Title: ROHU_024174 (RNA helicase) in Labeo rohita

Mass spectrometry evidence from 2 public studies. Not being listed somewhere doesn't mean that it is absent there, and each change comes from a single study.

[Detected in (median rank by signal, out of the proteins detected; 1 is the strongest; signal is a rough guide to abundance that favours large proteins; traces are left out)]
  kidney (Labeo rohita with Edwardsiella tarda) — rank 160 of 660 (1 study)
  intestine — rank 290 of 2000 (1 study)
  kidney — rank 390 of 820 (1 study)